Title: Conditioned medium of human MIA PaCa-2 cells after MMP15 knockdown

MMP15 (MT2-MMP) is a membrane-anchored matrix metalloproteinase that degrades extracellular matrix and can release the ectodomains of cell-surface proteins. MIA PaCa-2 pancreatic cancer cells were transfected with siRNA against MMP15 or a control siRNA, and proteins in the conditioned medium were compared.

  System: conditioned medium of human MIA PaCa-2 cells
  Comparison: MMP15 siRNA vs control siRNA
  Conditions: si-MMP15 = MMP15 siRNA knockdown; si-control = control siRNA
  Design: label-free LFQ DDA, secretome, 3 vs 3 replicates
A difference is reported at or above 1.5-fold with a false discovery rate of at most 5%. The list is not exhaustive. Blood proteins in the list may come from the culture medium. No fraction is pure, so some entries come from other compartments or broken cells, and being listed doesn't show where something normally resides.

Of 2520 proteins compared, 37 were higher and 25 lower in “si-MMP15” than in “si-control”.

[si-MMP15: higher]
SERPINE2: 5.2x, 3/3 agree; C3: 2.9x, 3/3 agree; COL3A1: 2.9x, 3/3 agree; GXYLT1: 2.1x, 3/3 agree; TMSB4X: 2.1x, 3/3 agree; ITGA5: 2x, 3/3 agree; CCDC80: 2x, 3/3 agree; CHST14: 2x, 3/3 agree; COL6A3: 2x, 3/3 agree.
FAM3C: 1.9x, 3/3 agree; TNFRSF1B: 1.8x, 3/3 agree; GCNT2: 1.8x, 3/3 agree; DCBLD1: 1.8x, 3/3 agree; STC1: 1.8x, 3/3 agree; LYZ: 1.7x, 3/3 agree; HLA-C: 1.7x, 3/3 agree; OS9: 1.7x, 3/3 agree; SERPINE1: 1.7x, 3/3 agree.
VGF: 1.7x, 3/3 agree; CTSL: 1.7x, 3/3 agree; GANAB: 1.7x, 3/3 agree; TSKU: 1.7x, 3/3 agree; ATP5F1A: 1.6x, 3/3 agree; C1S: 1.6x, 3/3 agree; EPDR1: 1.6x, 3/3 agree; APRT: 1.6x, 3/3 agree; SECTM1: 1.6x, 3/3 agree.
LDLR: 1.6x, 3/3 agree; ATF6: 1.6x, 3/3 agree; CXCL1: 1.6x, 3/3 agree; CGREF1: 1.6x, 3/3 agree; TOR4A: 1.6x, 3/3 agree; ANXA5: 1.6x, 3/3 agree; BCHE: 1.6x, 3/3 agree; GNG5: 1.5x, 3/3 agree; MENT: 1.5x, 3/3 agree.
ARPC5L: 1.5x, 3/3 agree.

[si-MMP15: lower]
LMAN2: 4.2x, 3/3 agree; IFNAR2: 2.2x, 2/2 agree; CRISPLD2: 2.1x, 3/3 agree; KLK6: 2x, 3/3 agree; DKK1: 2x, 3/3 agree; SDC1: 1.9x, 3/3 agree; PDGFA: 1.8x, 3/3 agree; ERAP1: 1.7x, 3/3 agree; SERPINA3: 1.7x, 3/3 agree; VCAN: 1.7x, 3/3 agree; PDGFC: 1.7x, 3/3 agree; GPRC5A: 1.6x, 3/3 agree; NEO1: 1.6x, 3/3 agree; POMK: 1.6x, 2/2 agree; AHNAK2: 1.6x, 3/3 agree; SLC38A2: 1.6x, 3/3 agree.
CD81: 1.6x, 3/3 agree; ARRDC1: 1.6x, 3/3 agree; SDCBP: 1.6x, 3/3 agree; PLA2G15: 1.6x, 3/3 agree; RTN4R: 1.5x, 3/3 agree; LGALS3BP: 1.5x, 3/3 agree; PELP1: 1.5x, 3/3 agree; TGOLN2: 1.5x, 3/3 agree; LRP11: 1.5x, 2/2 agree.

MMP15 itself was not detected in medium from knockdown cells. Syndecan-1, a known substrate of membrane-type metalloproteinase shedding, is lower, along with other membrane-associated proteins such as CD81, syntenin-1 and TGOLN2. Secreted matrix and protease-regulatory proteins, including glia-derived nexin (SERPINE2), collagens III and VI and PAI-1, are higher.